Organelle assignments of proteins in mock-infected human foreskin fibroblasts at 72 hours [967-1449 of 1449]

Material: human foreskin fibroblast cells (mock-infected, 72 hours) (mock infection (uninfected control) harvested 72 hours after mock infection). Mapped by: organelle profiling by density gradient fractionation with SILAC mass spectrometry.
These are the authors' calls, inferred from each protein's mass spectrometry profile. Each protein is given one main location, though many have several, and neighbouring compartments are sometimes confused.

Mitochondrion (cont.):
• Small ribosomal subunit protein mS26 (MRPS26)
• Small ribosomal subunit protein mS27 (MRPS27)
• Small ribosomal subunit protein mS31 (MRPS31)
• Small ribosomal subunit protein mS33 (MRPS33)
• Small ribosomal subunit protein uS5m (MRPS5)
• Small ribosomal subunit protein bS6m (MRPS6)
• Small ribosomal subunit protein uS7m (MRPS7)
• Small ribosomal subunit protein uS9m (MRPS9)
• Ribosome-recycling factor, mitochondrial (MRRF)
• Cytochrome c oxidase subunit 2 (MT-CO2)
• Mitochondrial carrier homolog 1 (MTCH1)
• Mitochondrial carrier homolog 2 (MTCH2)
• Mitochondrial ribosome-associated GTPase 1 (MTG1)
• Monofunctional C1-tetrahydrofolate synthase, mitochondrial (MTHFD1L)
• Bifunctional methylenetetrahydrofolate dehydrogenase/cyclohydrolase, mitochondrial (MTHFD2)
• Mitochondrial transcription rescue factor 1 (MTRES1)
• Metaxin-1 (MTX1)
• NAD kinase 2, mitochondrial (NADK2)
• Asparaginyl-tRNA synthetase (NARS2)
• NADH dehydrogenase [ubiquinone] 1 alpha subcomplex subunit 10, mitochondrial (NDUFA10)
• NADH dehydrogenase [ubiquinone] 1 alpha subcomplex subunit 11 (NDUFA11)
• NADH dehydrogenase [ubiquinone] 1 alpha subcomplex subunit 12 (NDUFA12)
• NADH dehydrogenase [ubiquinone] 1 alpha subcomplex subunit 13 (NDUFA13)
• NADH dehydrogenase [ubiquinone] 1 alpha subcomplex subunit 2 (NDUFA2)
• Cytochrome c oxidase subunit NDUFA4 (NDUFA4)
• NADH dehydrogenase [ubiquinone] 1 alpha subcomplex subunit 6 (NDUFA6)
• NADH dehydrogenase [ubiquinone] 1 alpha subcomplex subunit 7 (NDUFA7)
• NADH dehydrogenase [ubiquinone] 1 alpha subcomplex subunit 8 (NDUFA8)
• NADH dehydrogenase [ubiquinone] 1 alpha subcomplex subunit 9, mitochondrial (NDUFA9)
• Acyl carrier protein, mitochondrial (NDUFAB1)
• Complex I intermediate-associated protein 30, mitochondrial (NDUFAF1)
• NADH dehydrogenase [ubiquinone] 1 alpha subcomplex assembly factor 2 (NDUFAF2)
• NADH dehydrogenase [ubiquinone] 1 alpha subcomplex assembly factor 3 (NDUFAF3)
• NADH dehydrogenase [ubiquinone] 1 alpha subcomplex assembly factor 4 (NDUFAF4)
• NADH dehydrogenase [ubiquinone] 1 beta subcomplex subunit 1 (NDUFB1)
• NADH dehydrogenase [ubiquinone] 1 beta subcomplex subunit 10 (NDUFB10)
• NADH dehydrogenase [ubiquinone] 1 beta subcomplex subunit 11, mitochondrial (NDUFB11)
• NADH dehydrogenase [ubiquinone] 1 beta subcomplex subunit 3 (NDUFB3)
• NADH dehydrogenase [ubiquinone] 1 beta subcomplex subunit 6 (NDUFB6)
• NADH dehydrogenase [ubiquinone] 1 beta subcomplex subunit 7 (NDUFB7)
• NADH dehydrogenase [ubiquinone] 1 beta subcomplex subunit 8, mitochondrial (NDUFB8)
• NADH dehydrogenase [ubiquinone] 1 beta subcomplex subunit 9 (NDUFB9)
• NADH dehydrogenase [ubiquinone] 1 subunit C1, mitochondrial (NDUFC1)
• NADH dehydrogenase [ubiquinone] 1 subunit C2, isoform 2 (NDUFC2-KCTD14)
• NADH-ubiquinone oxidoreductase 75 kDa subunit, mitochondrial (NDUFS1)
• NADH dehydrogenase [ubiquinone] iron-sulfur protein 2, mitochondrial (NDUFS2)
• NADH dehydrogenase [ubiquinone] iron-sulfur protein 3, mitochondrial (NDUFS3)
• NADH dehydrogenase [ubiquinone] iron-sulfur protein 5 (NDUFS5)
• NADH dehydrogenase [ubiquinone] iron-sulfur protein 6, mitochondrial (NDUFS6)
• NADH dehydrogenase [ubiquinone] flavoprotein 1, mitochondrial (NDUFV1)
• NADH dehydrogenase [ubiquinone] flavoprotein 3, mitochondrial (NDUFV3)
• Cysteine desulfurase (NFS1)
• Protein NipSnap homolog 2 (NIPSNAP2)
• Protein NipSnap homolog 3A (NIPSNAP3A) — annotated in UniProt as cytoplasm and cytosol
• Neurolysin, mitochondrial (NLN)
• NAD(P) transhydrogenase, mitochondrial (NNT)
• 5'-nucleotidase domain-containing protein 2 (NT5DC2) — annotated in UniProt as cytoplasm
• Iron-sulfur cluster transfer protein NUBPL (NUBPL)
• Ornithine aminotransferase, mitochondrial (OAT)
• OCIA domain-containing protein 1 (OCIAD1) — annotated in UniProt as endosome
• 2-oxoglutarate dehydrogenase complex component E1 (OGDH)
• Dynamin-like GTPase OPA1, mitochondrial (OPA1)
• tRNA N6-adenosine threonylcarbamoyltransferase, mitochondrial (OSGEPL1)
• Mitochondrial inner membrane protein OXA1L (OXA1L)
• Succinyl-CoA:3-ketoacid coenzyme A transferase 1, mitochondrial (OXCT1)
• Presenilin-associated rhomboid-like protein, mitochondrial (PARL)
• Propionyl-CoA carboxylase alpha chain, mitochondrial (PCCA)
• Propionyl-CoA carboxylase beta chain, mitochondrial (PCCB)
• Phosphoenolpyruvate carboxykinase [GTP], mitochondrial (PCK2)
• Pyruvate dehydrogenase E1 component subunit alpha, somatic form, mitochondrial (PDHA1)
• Pyruvate dehydrogenase E1 component subunit beta, mitochondrial (PDHB)
• Pyruvate dehydrogenase protein X component, mitochondrial (PDHX)
• [Pyruvate dehydrogenase [acetyl-transferring]]-phosphatase 1, mitochondrial (PDP1)
• Pyruvate dehydrogenase phosphatase regulatory subunit, mitochondrial (PDPR)
• Serine/threonine-protein phosphatase PGAM5, mitochondrial (PGAM5)
• Prohibitin 1 (PHB1)
• Prohibitin-2 (PHB2)
• Presequence protease, mitochondrial (PITRM1)
• Plasminogen receptor (KT) (PLGRKT) — annotated in UniProt as cell membrane
• Mitochondrial-processing peptidase subunit alpha (PMPCA)
• Mitochondrial-processing peptidase subunit beta (PMPCB)
• Probable thioesterase PNKD (PNKD)
• Polyribonucleotide nucleotidyltransferase 1, mitochondrial (PNPT1)
• Inorganic pyrophosphatase 2, mitochondrial (PPA2)
• Peptidyl-prolyl cis-trans isomerase F, mitochondrial (PPIF)
• Peroxiredoxin-5, mitochondrial (PRDX5)
• Small ribosomal subunit protein mS39 (PTCD3)
• Prostaglandin E synthase 2 (PTGES2) — annotated in UniProt as Golgi and cytoplasm
• Pseudouridylate synthase 1 homolog (PUS1)
• Pyrroline-5-carboxylate reductase 1, mitochondrial (PYCR1)
• Pyrroline-5-carboxylate reductase 2 (PYCR2)
• Probable arginine--tRNA ligase, mitochondrial (RARS2)
• Retinol dehydrogenase 13 (RDH13)
• Oligoribonuclease, mitochondrial (REXO2)
• Mitochondrial Rho GTPase 1 (RHOT1)
• Regulator of microtubule dynamics protein 1 (RMDN1) — annotated in UniProt as cytoplasm and cytoskeleton
• NAD(P)H oxidoreductase RTN4IP1, mitochondrial (RTN4IP1)
• Protein SCO1 homolog, mitochondrial (SCO1)
• Succinate dehydrogenase [ubiquinone] flavoprotein subunit, mitochondrial (SDHA)
• Succinate dehydrogenase [ubiquinone] iron-sulfur subunit, mitochondrial (SDHB)
• Sideroflexin-1 (SFXN1)
• Sideroflexin-3 (SFXN3)
• Serine hydroxymethyltransferase, mitochondrial (SHMT2)
• NAD-dependent protein deacetylase sirtuin-3, mitochondrial (SIRT3)
• Tricarboxylate transport protein, mitochondrial (SLC25A1)
• Mitochondrial 2-oxoglutarate/malate carrier protein (SLC25A11)
• Electrogenic aspartate/glutamate antiporter SLC25A12, mitochondrial (SLC25A12)
• Electrogenic aspartate/glutamate antiporter SLC25A13, mitochondrial (SLC25A13)
• Mitochondrial carnitine/acylcarnitine carrier protein (SLC25A20)
• Mitochondrial glutamate carrier 1 (SLC25A22)
• Mitochondrial adenyl nucleotide antiporter SLC25A24 (SLC25A24)
• Mitochondrial outer membrane protein SLC25A46 (SLC25A46)
• ADP/ATP translocase 3 (SLC25A6)
• Spermatogenesis-associated protein 20 (SPATA20) — annotated in UniProt as secreted
• SPRY domain-containing protein 4 (SPRYD4)
• Single-stranded DNA-binding protein, mitochondrial (SSBP1)
• Succinate--CoA ligase [ADP-forming] subunit beta, mitochondrial (SUCLA2)
• Succinate--CoA ligase [ADP/GDP-forming] subunit alpha, mitochondrial (SUCLG1)
• Succinate--CoA ligase [GDP-forming] subunit beta, mitochondrial (SUCLG2)
• ATP-dependent RNA helicase SUPV3L1, mitochondrial (SUPV3L1)
• Surfeit locus protein 1 (SURF1)
• Translational activator of cytochrome c oxidase 1 (TACO1)
• Threonine--tRNA ligase, mitochondrial (TARS2)
• FAST kinase domain-containing protein 4 (TBRG4)
• Transcription factor A, mitochondrial (TFAM)
• Dimethyladenosine transferase 1, mitochondrial (TFB1M)
• Dimethyladenosine transferase 2, mitochondrial (TFB2M)
• Mitochondrial import inner membrane translocase subunit Tim10 (TIMM10)
• Mitochondrial import inner membrane translocase subunit Tim13 (TIMM13)
• Mitochondrial import inner membrane translocase subunit Tim21 (TIMM21)
• Mitochondrial import inner membrane translocase subunit TIM44 (TIMM44)
• Mitochondrial import inner membrane translocase subunit Tim8 A (TIMM8A)
• Mitochondrial import inner membrane translocase subunit Tim8 B (TIMM8B)
• Mitochondrial import inner membrane translocase subunit Tim9 (TIMM9)
• Mitochondrial import receptor subunit TOM22 homolog (TOMM22)
• Mitochondrial import receptor subunit TOM5 homolog (TOMM5)
• DNA topoisomerase 1 (TOP1) — annotated in UniProt as nucleus and nucleolus
• Heat shock protein 75 kDa, mitochondrial (TRAP1)
• tRNA methyltransferase 10 homolog C (TRMT10C)
• Elongation factor Ts, mitochondrial (TSFM)
• Tetratricopeptide repeat protein 19, mitochondrial (TTC19)
• Elongation factor Tu, mitochondrial (TUFM)
• Thioredoxin, mitochondrial (TXN2)
• Thioredoxin reductase 2, mitochondrial (TXNRD2)
• Ubiquinol-cytochrome c reductase complex assembly factor 1 (UQCC1)
• Ubiquinol-cytochrome c reductase complex assembly factor 2 (UQCC2)
• Cytochrome b-c1 complex subunit 9 (UQCR10)
• Cytochrome b-c1 complex subunit 2, mitochondrial (UQCRC2)
• Non-selective voltage-gated ion channel VDAC2 (VDAC2)
• Xaa-Pro aminopeptidase 3 (XPNPEP3)
• Tyrosine--tRNA ligase, mitochondrial (YARS2)
• ATP-dependent zinc metalloprotease YME1L1 (YME1L1)

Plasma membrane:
• AP2-associated protein kinase 1 (AAK1)
• Phospholipid-transporting ATPase ABCA1 (ABCA1)
• Multidrug resistance-associated protein 1 (ABCC1)
• ATP-binding cassette sub-family C member 4 (ABCC4)
• Actin-binding LIM protein 3 (ABLIM3) — annotated in UniProt as cytoplasm
• Beta-centractin (ACTR1B) — annotated in UniProt as cytoplasm and cytoskeleton
• Activin receptor type-1 (ACVR1)
• Disintegrin and metalloproteinase domain-containing protein 9 (ADAM9)
• Alpha-adducin (ADD1)
• Gamma-adducin (ADD3)
• Adhesion G protein-coupled receptor A2 (ADGRA2)
• Adhesion G protein-coupled receptor E5 (ADGRE5)
• Arf-GAP with GTPase, ANK repeat and PH domain-containing protein 2 (AGAP2) — annotated in UniProt as cytoplasm and nucleus
• Protein AHNAK2 (AHNAK2) — annotated in UniProt as nucleus
• CD166 antigen (ALCAM)
• Anoctamin-6 (ANO6)
• Aminopeptidase N (ANPEP)
• Anthrax toxin receptor 1 (ANTXR1)
• Anthrax toxin receptor 2 (ANTXR2)
• AP-1 complex subunit gamma-1 (AP1G1) — annotated in UniProt as Golgi and cytoplasmic vesicle
• AP-2 complex subunit sigma (AP2S1)
• ADP-ribosylation factor 6 (ARF6)
• Rho guanine nucleotide exchange factor 7 (ARHGEF7)
• ADP-ribosylation factor-like protein 15 (ARL15)
• Actin-related protein 2/3 complex subunit 5 (ARPC5) — annotated in UniProt as cytoplasm and cytoskeleton
• Phospholipid-transporting ATPase IG (ATP11C)
• Potassium-transporting ATPase alpha chain 2 (ATP12A)
• Sodium/potassium-transporting ATPase subunit alpha-1 (ATP1A1)
• Sodium/potassium-transporting ATPase subunit beta-1 (ATP1B1)
• Sodium/potassium-transporting ATPase subunit beta-3 (ATP1B3)
• Plasma membrane calcium-transporting ATPase 1 (ATP2B1)
• Plasma membrane calcium-transporting ATPase 4 (ATP2B4)
• Beta-2-microglobulin (B2M)
• Brain acid soluble protein 1 (BASP1)
• Basal cell adhesion molecule (BCAM)
• Bcl-2-like protein 12 (BCL2L12)
• Bone morphogenetic protein receptor type-2 (BMPR2)
• ADP-ribosyl cyclase/cyclic ADP-ribose hydrolase 2 (BST1)
• Butyrophilin subfamily 2 member A1 (BTN2A1)
• Voltage-dependent calcium channel subunit alpha-2/delta-1 (CACNA2D1)
• Cell adhesion molecule 1 (CADM1)
• Calcium homeostasis modulator protein 5 (CALHM5)
• Calpain-5 (CAPN5)
• Peripheral plasma membrane protein CASK (CASK)
• Caveolin-2 (CAV2)
• Caveolae-associated protein 3 (CAVIN3) — annotated in UniProt as cytoplasm and membrane
• Cyclin-Y (CCNY)
• CD151 antigen (CD151)
• CD276 antigen (CD276)
• CD44 antigen (CD44)
• Membrane cofactor protein (CD46) — annotated in UniProt as cytoplasmic vesicle and secretory vesicle
• Leukocyte surface antigen CD47 (CD47)
• CD59 glycoprotein (CD59)
• CD81 antigen (CD81)
• CD9 antigen (CD9)
• Cell division control protein 42 homolog (CDC42)
• Serine/threonine-protein kinase MRCK alpha (CDC42BPA) — annotated in UniProt as cytoplasm and cell projection
• Serine/threonine-protein kinase MRCK beta (CDC42BPB)
• Cdc42 effector protein 1 (CDC42EP1) — annotated in UniProt as endomembrane system and cytoplasm
• Cadherin-11 (CDH11)
• Cadherin-6 (CDH6)
• Calcineurin B homologous protein 1 (CHP1)
• Muscarinic acetylcholine receptor M2 (CHRM2)
• Claudin-11 (CLDN11)
• CXADR-like membrane protein (CLMP)
• Clathrin light chain A (CLTA) — annotated in UniProt as cytoplasmic vesicle membrane and membrane
• Clathrin light chain B (CLTB) — annotated in UniProt as cytoplasmic vesicle membrane and membrane
• Clathrin heavy chain 1 (CLTC) — annotated in UniProt as cytoplasmic vesicle membrane and membrane
• Coronin-1C (CORO1C)
• Casein kinase I isoform gamma-2 (CSNK1G2) — annotated in UniProt as cytoplasm and cell cortex
• Chondroitin sulfate proteoglycan 4 (CSPG4)
• Carboxy-terminal domain RNA polymerase II polypeptide A small phosphatase 1 (CTDSP1) — annotated in UniProt as nucleus
• CTD small phosphatase-like protein (CTDSPL) — annotated in UniProt as nucleus
• Catenin alpha-1 (CTNNA1)
• Catenin beta-1 (CTNNB1)
• Catenin delta-1 (CTNND1)
• Cullin-3 (CUL3) — annotated in UniProt as nucleus and Golgi
• Plasma membrane ascorbate-dependent reductase CYBRD1 (CYBRD1)
• Disabled homolog 2 (DAB2) — annotated in UniProt as cytoplasm and cytoplasmic vesicle
• Dystroglycan 1 (DAG1)
• Discoidin, CUB and LCCL domain-containing protein 2 (DCBLD2)
• Dynactin subunit 3 (DCTN3) — annotated in UniProt as cytoplasm and cytoskeleton
• DCN1-like protein 3 (DCUN1D3)
• Discoidin domain-containing receptor 2 (DDR2)
• Disks large homolog 1 (DLG1)
• DnaJ homolog subfamily C member 5 (DNAJC5)
• Dedicator of cytokinesis protein 10 (DOCK10) — annotated in UniProt as nucleus and cytoplasm
• Dipeptidyl peptidase 4 (DPP4)
• Desmoglein-2 (DSG2)
• Dystonin (DST)
• Ephrin-B1 (EFNB1)
• Epidermal growth factor receptor (EGFR)
• Endoglin (ENG)
• Band 4.1-like protein 2 (EPB41L2)
• Band 4.1-like protein 3 (EPB41L3)
• Band 4.1-like protein 5 (EPB41L5)
• Ephrin type-A receptor 2 (EPHA2)
• Ephrin type-B receptor 2 (EPHB2)
• Epsin-1 (EPN1)
• Epidermal growth factor receptor substrate 15-like 1 (EPS15L1)
• Erbin (ERBIN)
• ELKS/Rab6-interacting/CAST family member 1 (ERC1)
• Exocyst complex component 1 (EXOC1)
• Exocyst complex component 2 (EXOC2) — annotated in UniProt as midbody and midbody ring
• Exocyst complex component 3 (EXOC3) — annotated in UniProt as cytoplasm and perinuclear region
• Exocyst complex component 4 (EXOC4) — annotated in UniProt as midbody and midbody ring
• Exocyst complex component 5 (EXOC5) — annotated in UniProt as cytoplasm and midbody
• Exocyst complex component 7 (EXOC7)
• Tissue factor (F3)
• Protein FAM234A (FAM234A)
• Prolyl endopeptidase FAP (FAP)
• FERM, ARHGEF and pleckstrin domain-containing protein 1 (FARP1)
• FERM, ARHGEF and pleckstrin domain-containing protein 2 (FARP2)
• Tumor necrosis factor receptor superfamily member 6 (FAS)
• Filamin A-interacting protein 1-like (FILIP1L) — annotated in UniProt as cytoplasm and membrane
• Filamin-A (FLNA) — annotated in UniProt as cytoplasm and cell cortex
• Filamin-B (FLNB) — annotated in UniProt as cytoplasm and cell cortex
• Flotillin-1 (FLOT1)
• Flotillin-2 (FLOT2)
• Golgi-specific brefeldin A-resistance guanine nucleotide exchange factor 1 (GBF1) — annotated in UniProt as Golgi and endoplasmic reticulum
• Golgi-associated plant pathogenesis-related protein 1 (GLIPR2) — annotated in UniProt as Golgi
• Guanine nucleotide-binding protein subunit alpha-11 (GNA11)
• Guanine nucleotide-binding protein subunit alpha-13 (GNA13)
• Guanine nucleotide-binding protein G(i) subunit alpha-1 (GNAI1)
• Guanine nucleotide-binding protein G(i) subunit alpha-2 (GNAI2)
• Guanine nucleotide-binding protein G(i) subunit alpha-3 (GNAI3)
• Guanine nucleotide-binding protein G(q) subunit alpha (GNAQ)
• Guanine nucleotide-binding protein G(s) subunit alpha isoforms short (GNAS)
• Guanine nucleotide-binding protein G(I)/G(S)/G(T) subunit beta-1 (GNB1)
• Guanine nucleotide-binding protein G(I)/G(S)/G(T) subunit beta-2 (GNB2)
• Guanine nucleotide-binding protein subunit beta-4 (GNB4)
• Guanine nucleotide-binding protein G(I)/G(S)/G(O) subunit gamma-12 (GNG12)
• Golgin subfamily A member 7 (GOLGA7) — annotated in UniProt as Golgi
• G-protein coupled receptor 176 (GPR176)
• HLA class I histocompatibility antigen, B alpha chain (HLA-B)
• HLA class I histocompatibility antigen, alpha chain G (HLA-G)
• GTPase HRas (HRAS)
• Intercellular adhesion molecule 1 (ICAM1)
• Insulin-like growth factor 2 mRNA-binding protein 2 (IGF2BP2) — annotated in UniProt as nucleus and cytoplasm
• Scaffold protein ILK (ILK)
• Inositol polyphosphate-5-phosphatase A (INPP5A)
• Integrin alpha-1 (ITGA1)
• Integrin alpha-11 (ITGA11)
• Integrin alpha-2 (ITGA2)
• Integrin alpha-3 (ITGA3)
• Integrin alpha-5 (ITGA5)
• Integrin alpha-6 (ITGA6)
• Integrin alpha-V (ITGAV)
• Integrin beta-1 (ITGB1)
• Integrin beta-3 (ITGB3)
• Integrin beta-5 (ITGB5)
• Integrin beta-6 (ITGB6)
• Tyrosine-protein kinase JAK1 (JAK1) — annotated in UniProt as endomembrane system
• Junctional adhesion molecule C (JAM3)
• Junction plakoglobin (JUP)
• KN motif and ankyrin repeat domain-containing protein 2 (KANK2) — annotated in UniProt as cytoplasm and mitochondrion
• Calcium-activated potassium channel subunit alpha-1 (KCNMA1)
• Kinase D-interacting substrate of 220 kDa (KIDINS220)
• Kin of IRRE-like protein 1 (KIRREL1)
• Glutathione S-transferase LANCL1 (LANCL1)
• Galectin-3 (LGALS3)
• Galectin-8 (LGALS8) — annotated in UniProt as cytoplasmic vesicle and cytoplasm
• LIM domain and actin-binding protein 1 (LIMA1)
• LIM domain-containing protein 1 (LIMD1)
• Protein lin-7 homolog C (LIN7C)
• Lethal(2) giant larvae protein homolog 1 (LLGL1) — annotated in UniProt as early endosome membrane and Golgi
• LIM domain only protein 7 (LMO7)
• Lysophosphatidic acid receptor 1 (LPAR1)
• Leucine-rich repeat-containing protein 47 (LRRC47)
• Volume-regulated anion channel subunit LRRC8C (LRRC8C)
• Limbic system-associated membrane protein (LSAMP)
• Tumor necrosis factor receptor superfamily member 3 (LTBR)
• Microtubule-associated protein 4 (MAP4) — annotated in UniProt as cytoplasm and cytoskeleton
• Myristoylated alanine-rich C-kinase substrate (MARCKS)
• Serine/threonine-protein kinase MARK2 (MARK2)
• Cell surface glycoprotein MUC18 (MCAM)
• MHC class I polypeptide-related sequence A (MICA)
• Neprilysin (MME)
• MOB kinase activator 1A (MOB1A)
• 55 kDa erythrocyte membrane protein (MPP1)
• Myelin protein zero-like protein 1 (MPZL1)
• Mas-related G-protein coupled receptor member F (MRGPRF)
• C-1-tetrahydrofolate synthase, cytoplasmic (MTHFD1) — annotated in UniProt as cytoplasm
• Myosin light chain 1/3, skeletal muscle isoform (MYL1)
• Myosin light polypeptide 6 (MYL6)
• Myosin regulatory light polypeptide 9 (MYL9) — annotated in UniProt as cytoplasm and cytoskeleton
• Unconventional myosin-Ib (MYO1B)
• Unconventional myosin-Ic (MYO1C) — annotated in UniProt as cytoplasm and nucleus
• Unconventional myosin-IXb (MYO9B) — annotated in UniProt as cytoplasm and cell cortex
• Nectin-3 (NECTIN3)
• Nestin (NES)
• Merlin (NF2) — annotated in UniProt as cell projection and filopodium membrane
• Na(+)/H(+) exchange regulatory cofactor NHE-RF2 (NHERF2)
• Neuroplastin (NPTN)
• 5'-nucleotidase (NT5E)
• Protein numb homolog (NUMB)
• Overexpressed in colon carcinoma 1 protein (OCC1)
• Protein kinase C and casein kinase substrate in neurons protein 3 (PACSIN3)
• Phosphoprotein associated with glycosphingolipid-enriched microdomains 1 (PAG1)
• PALM2-AKAP2 fusion protein (PALM2AKAP2)
• Protein PALS1 (PALS1)
• Protein PALS2 (PALS2)
• Pannexin-1 (PANX1)
• Protocadherin-18 (PCDH18)
• Platelet-derived growth factor receptor alpha (PDGFRA)
• Platelet-derived growth factor receptor beta (PDGFRB)
• Pleckstrin homology-like domain family A member 1 (PHLDA1) — annotated in UniProt as cytoplasm and cytoplasmic vesicle
• Pleckstrin homology-like domain family B member 1 (PHLDB1)
• Phosphatidylinositol-binding clathrin assembly protein (PICALM)
• Phosphatidylinositol 5-phosphate 4-kinase type-2 alpha (PIP4K2A)
• Urokinase plasminogen activator surface receptor (PLAUR)
• 1-phosphatidylinositol 4,5-bisphosphate phosphodiesterase delta-3 (PLCD3)
• Phospholipid phosphatase 3 (PLPP3)
• Phospholipid scramblase 1 (PLSCR1)
• Phospholipid scramblase 3 (PLSCR3) — annotated in UniProt as mitochondrion and nucleus
• Plexin-A1 (PLXNA1)
• Plexin-A3 (PLXNA3)
• Plexin-B2 (PLXNB2)
• Plexin-C1 (PLXNC1)
• Plexin-D1 (PLXND1)
• Liprin-alpha-1 (PPFIA1) — annotated in UniProt as cytoplasm and cell cortex
• Liprin-beta-1 (PPFIBP1) — annotated in UniProt as cytoplasm and cell cortex
• Phostensin (PPP1R18) — annotated in UniProt as cytoplasm and cytoskeleton
• Major prion protein (PRNP)
• PH and SEC7 domain-containing protein 3 (PSD3)
• Presenilin-1 (PSEN1)
• Inactive tyrosine-protein kinase 7 (PTK7)
• Tyrosine-protein phosphatase non-receptor type 11 (PTPN11) — annotated in UniProt as cytoplasm and nucleus
• Receptor-type tyrosine-protein phosphatase alpha (PTPRA)
• Receptor-type tyrosine-protein phosphatase gamma (PTPRG)
• Receptor-type tyrosine-protein phosphatase kappa (PTPRK)
• Poliovirus receptor (PVR)
• Rab11 family-interacting protein 5 (RAB11FIP5) — annotated in UniProt as cytoplasm and recycling endosome membrane
• Ras-related protein Rab-35 (RAB35)
• Rab GTPase-binding effector protein 1 (RABEP1) — annotated in UniProt as cytoplasm and early endosome
• Ras-related C3 botulinum toxin substrate 1 (RAC1)
• Ankycorbin (RAI14)
• Ras-related protein Ral-A (RALA)
• Ras-related protein Ral-B (RALB)
• Ras-related protein Rap-1A (RAP1A)
• Ras-related protein Rap-1b (RAP1B)
• Ras-related protein Rap-2a (RAP2A) — annotated in UniProt as midbody and cell projection
• Ras-related protein Rap-2b (RAP2B) — annotated in UniProt as recycling endosome membrane
• Ras-related protein Rap-2c (RAP2C) — annotated in UniProt as cytoplasm and recycling endosome membrane
• Reversion-inducing cysteine-rich protein with Kazal motifs (RECK)
• RELT-like protein 1 (RELL1)
• Raftlin (RFTN1)
• Regulator of G-protein signaling 19 (RGS19)
• Regulator of G-protein signaling 20 (RGS20)
• Rho-associated protein kinase 2 (ROCK2)
• Tyrosine-protein kinase transmembrane receptor ROR2 (ROR2)
• Protein XRP2 (RP2)
• Ras-related protein R-Ras (RRAS)
• Ras-related protein R-Ras2 (RRAS2)
• Ras suppressor protein 1 (RSU1)
• Secretory carrier-associated membrane protein 4 (SCAMP4)
• Protein scribble homolog (SCRIB)
• Syndecan-2 (SDC2)
• Syndecan-3 (SDC3)
• Syndecan-4 (SDC4)
• Septin-11 (SEPTIN11) — annotated in UniProt as cytoplasm and cytoskeleton
• Septin-2 (SEPTIN2) — annotated in UniProt as cytoplasm and cytoskeleton
• Septin-7 (SEPTIN7) — annotated in UniProt as cytoplasm and chromosome
• Septin-8 (SEPTIN8) — annotated in UniProt as cytoplasm and cytoskeleton
• Septin-9 (SEPTIN9) — annotated in UniProt as cytoplasm and cytoskeleton
• Vesicle transport protein SFT2B (SFT2D2)
• Beta-sarcoglycan (SGCB)
• Delta-sarcoglycan (SGCD)
• SH3 domain-binding protein 4 (SH3BP4)
• Protein shisa-4 (SHISA4)
• Tyrosine-protein phosphatase non-receptor type substrate 1 (SIRPA)
• Urea transporter 1 (SLC14A1)
• Monocarboxylate transporter 1 (SLC16A1)
• Monocarboxylate transporter 4 (SLC16A3)
• Neutral amino acid transporter A (SLC1A4)
• Neutral amino acid transporter B(0) (SLC1A5)
• Sodium-dependent phosphate transporter 1 (SLC20A1)
• Solute carrier family 2, facilitated glucose transporter member 1 (SLC2A1)
• Solute carrier family 2, facilitated glucose transporter member 3 (SLC2A3)
• Proton-coupled zinc antiporter SLC30A1 (SLC30A1)
• Amino acid transporter heavy chain SLC3A2 (SLC3A2)
• Electrogenic sodium bicarbonate cotransporter 1 (SLC4A4)
• Sodium bicarbonate cotransporter 3 (SLC4A7)
• Large neutral amino acids transporter small subunit 1 (SLC7A5)
• Sodium/hydrogen exchanger 6 (SLC9A6)
• Synaptosomal-associated protein 23 (SNAP23)
• Synaptosomal-associated protein 25 (SNAP25)
• Synaptosomal-associated protein 29 (SNAP29) — annotated in UniProt as cytoplasm and Golgi
• Beta-2-syntrophin (SNTB2)
• Cytospin-B (SPECC1) — annotated in UniProt as nucleus and membrane
• Signal transducer and activator of transcription 1-alpha/beta (STAT1) — annotated in UniProt as cytoplasm and nucleus
• Metalloreductase STEAP3 (STEAP3) — annotated in UniProt as endosome membrane
• Stomatin (STOM)
• E3 ubiquitin-protein ligase CHIP (STUB1) — annotated in UniProt as cytoplasm and nucleus
• Syntaxin-18 (STX18) — annotated in UniProt as endoplasmic reticulum and Golgi
• Syntaxin-1B (STX1B)
• Syntaxin-3 (STX3)
• Syntaxin-4 (STX4)
• Syntaxin-binding protein 1 (STXBP1) — annotated in UniProt as cytoplasm and cytosol
• Syntaxin-binding protein 3 (STXBP3)
• Supervillin (SVIL)
• Serine/threonine-protein kinase TAO1 (TAOK1) — annotated in UniProt as cytoplasm
• TGF-beta receptor type-2 (TGFBR2)
• Thy-1 membrane glycoprotein (THY1)
• Tight junction protein 1 (TJP1)
• Tight junction protein 2 (TJP2)
• Talin-2 (TLN2)
• Protein lifeguard 3 (TMBIM1)
• Transmembrane protein 119 (TMEM119)
• Cell cycle control protein 50A (TMEM30A)
• Transmembrane protein 47 (TMEM47)
• Transmembrane protein 51 (TMEM51)
• Tropomodulin-3 (TMOD3) — annotated in UniProt as cytoplasm and cytoskeleton
• Tumor necrosis factor receptor superfamily member 10B (TNFRSF10B)
• Tumor necrosis factor receptor superfamily member 12A (TNFRSF12A)
• Tumor necrosis factor ligand superfamily member 4 (TNFSF4)
• Trophoblast glycoprotein (TPBG)
• E3 ubiquitin-protein ligase TRIM23 (TRIM23) — annotated in UniProt as cytoplasm and endomembrane system
• Triple functional domain protein (TRIO) — annotated in UniProt as cytoplasm and cell projection
• Transient receptor potential cation channel subfamily A member 1 (TRPA1)
• Thioredoxin-interacting protein (TXNIP) — annotated in UniProt as cytoplasm and nucleus
• Uveal autoantigen with coiled-coil domains and ankyrin repeats (UACA) — annotated in UniProt as nucleus and cytoplasm
• Ubiquitin carboxyl-terminal hydrolase 14 (USP14)
• Utrophin (UTRN)
• Vesicle-associated membrane protein 5 (VAMP5)
• Vasorin (VASN)
• Vascular cell adhesion protein 1 (VCAM1)
• WASH complex subunit 4 (WASHC4) — annotated in UniProt as early endosome
• WD repeat-containing protein 48 (WDR48) — annotated in UniProt as nucleus and cytoplasm
• Tyrosine-protein kinase Yes (YES1)
• Palmitoyltransferase ZDHHC20 (ZDHHC20)